# Protein PAM1 (PAM1) in Saccharomyces cerevisiae

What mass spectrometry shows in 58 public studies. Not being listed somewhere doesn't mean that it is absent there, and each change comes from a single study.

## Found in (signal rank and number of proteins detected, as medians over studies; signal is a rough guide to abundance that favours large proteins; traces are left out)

* cultured cells; no. 1600 of 3600 (49 studies, middle half 1200 to 1900)
* colonies; no. 1700 of 2500 (1 study)

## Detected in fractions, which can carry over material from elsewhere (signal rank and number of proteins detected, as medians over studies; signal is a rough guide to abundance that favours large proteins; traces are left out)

* cultured cells, crude membranes; no. 540 of 3500 (1 study)
* cultured cells, insoluble fraction; no. 750 of 2800 (1 study)

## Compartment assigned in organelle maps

* cytosol; yeast cells

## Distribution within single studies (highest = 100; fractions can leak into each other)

* fractions of cultured cells: crude membranes 100, ER membranes, Rtn1 immunoisolation 68, whole 55, carbonate-washed membranes 53
* fractions of cultured cells: 30 kDa filter retentate 100, 50 kDa filter retentate 77, 100 kDa filter retentate 48
* fractions of cultured cells: 12,000 g pellet 100, 6,000 g pellet 84, 1,000 g pellet 71, 78,000 g pellet 69, down to cytosol 33

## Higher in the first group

* tunicamycin (4 h) vs untreated, in wild-type Saccharomyces cerevisiae cells grown in SCD medium: 1.8× (n=4)
* 37 °C vs 23 °C in wild type, in mitochondria isolated from Saccharomyces cerevisiae YPH499 cells: 1.7× (n=4)

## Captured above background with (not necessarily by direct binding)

* telomeric DNA bait vs control DNA bait pull-down, in pull-downs with DNA baits from soluble protein extracts of wild-type Saccharomyces cerevisiae cells: quantified only in telomere bait (n=4)
* eGFP-Atg8 pull-down vs untagged control, in anti-GFP pull-downs from rapamycin-treated Saccharomyces cerevisiae cells: 3.2× (n=4)

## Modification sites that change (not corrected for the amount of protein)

* S368 phosphorylation (P37304): rapamycin for 1 h vs untreated, in npr1 deletion cells, in Saccharomyces cerevisiae cells grown in synthetic dextrose complete medium: 1.8× higher (n=3)
* S395 phosphorylation (P37304): rapamycin for 1 h vs untreated, in npr1 deletion cells, in Saccharomyces cerevisiae cells grown in synthetic dextrose complete medium: 1.6× higher (n=3)
* S467 phosphorylation (P37304): starvation vs exponential growth, in Saccharomyces cerevisiae BY4741 cells: quantified only in Exponential (n=2)
* S471 phosphorylation (P37304): 8 days of starvation vs exponential growth, both untreated, in Saccharomyces cerevisiae cells grown in SD medium: quantified only in exponential untreated (n=3)
* S471 phosphorylation (P37304): starvation vs exponential growth, in Saccharomyces cerevisiae BY4741 cells: 9× lower (n=2)
* S487 phosphorylation (P37304): starvation vs exponential growth, in Saccharomyces cerevisiae BY4741 cells: quantified only in Exponential (n=2)
* S552 phosphorylation (P37304): 8 days of starvation vs exponential growth, both untreated, in Saccharomyces cerevisiae cells grown in SD medium: quantified only in exponential untreated (n=3)
* S552 phosphorylation (P37304): heat shock vs exponential growth, both untreated, in Saccharomyces cerevisiae cells grown in SD medium: 13× lower (n=3)
* S577 phosphorylation (P37304): nitrogen starvation vs exponential growth, wild type, in Saccharomyces cerevisiae wild-type cells grown in synthetic dextrose complete medium: 1.9× lower (n=6)
* S581 phosphorylation (P37304): rapamycin for 1 h vs untreated, in npr1 deletion cells, in Saccharomyces cerevisiae cells grown in synthetic dextrose complete medium: 1.8× higher (n=3)
* S655 phosphorylation (P37304): starvation vs exponential growth, in Saccharomyces cerevisiae BY4741 cells: 8.6× lower (n=2)
* S659 phosphorylation (P37304): 8 days of starvation vs exponential growth, both untreated, in Saccharomyces cerevisiae cells grown in SD medium: quantified only in exponential untreated (n=3)
* S659 phosphorylation (P37304): heat shock vs exponential growth, both untreated, in Saccharomyces cerevisiae cells grown in SD medium: 8.1× lower (n=3)
* S659 phosphorylation (P37304): starvation vs exponential growth, in Saccharomyces cerevisiae BY4741 cells: 8.4× lower (n=2)
* S664 phosphorylation (P37304): 8 days of starvation vs exponential growth, both untreated, in Saccharomyces cerevisiae cells grown in SD medium: quantified only in exponential untreated (n=3)
* S664 phosphorylation (P37304): heat shock vs exponential growth, both untreated, in Saccharomyces cerevisiae cells grown in SD medium: 9.7× lower (n=3)
* S664 phosphorylation (P37304): starvation vs exponential growth, in Saccharomyces cerevisiae BY4741 cells: 32× lower (n=2)
* S679 phosphorylation (P37304): starvation vs exponential growth, in Saccharomyces cerevisiae BY4741 cells: 2.4× lower (n=2)
* S711 phosphorylation (P37304): starvation vs exponential growth, in Saccharomyces cerevisiae BY4741 cells: 4.6× higher (n=2)
* S732 phosphorylation (P37304): nitrogen starvation vs exponential growth, wild type, in Saccharomyces cerevisiae wild-type cells grown in synthetic dextrose complete medium: 1.7× higher (n=6)
* S732 phosphorylation (P37304): starvation vs exponential growth, in Saccharomyces cerevisiae BY4741 cells: 23× higher (n=2)
* S751 phosphorylation (P37304): nitrogen starvation vs exponential growth, wild type, in Saccharomyces cerevisiae wild-type cells grown in synthetic dextrose complete medium: 1.8× higher (n=6)
* S767 phosphorylation (P37304): rim15 deletion vs wild type, both treated with rapamycin for 1 h, in Saccharomyces cerevisiae cells grown in synthetic dextrose complete medium: 1.8× higher (n=3)
* S789 phosphorylation (P37304): nitrogen starvation vs exponential growth, wild type, in Saccharomyces cerevisiae wild-type cells grown in synthetic dextrose complete medium: 1.5× higher (n=6)
* T535 phosphorylation (P37304): nitrogen starvation vs exponential growth, wild type, in Saccharomyces cerevisiae wild-type cells grown in synthetic dextrose complete medium: 1.8× lower (n=6)
* T787 phosphorylation (P37304): rim15 deletion vs wild type, both treated with rapamycin for 1 h, in Saccharomyces cerevisiae cells grown in synthetic dextrose complete medium: 2× higher (n=3)